Nol4l Nucleolar protein 4-like, Rattus norvegicus

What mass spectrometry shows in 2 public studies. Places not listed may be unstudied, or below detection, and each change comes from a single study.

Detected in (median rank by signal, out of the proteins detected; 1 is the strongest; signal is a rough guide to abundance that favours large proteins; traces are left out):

• primitive heart tube; #4900 of 7100 (1 study)
• INS-1E cells; #6500 of 10000 (1 study)

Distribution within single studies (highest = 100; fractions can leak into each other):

• fractions of INS-1E cells: nucleus 100, membranes 40, whole 19, cytoplasm 4

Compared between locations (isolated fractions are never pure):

• membrane fraction vs total lysate — Rattus norvegicus INS-1E cells — 1.7x higher (n=3)
• nucleus vs total lysate — Rattus norvegicus INS-1E cells — 5x higher (n=3)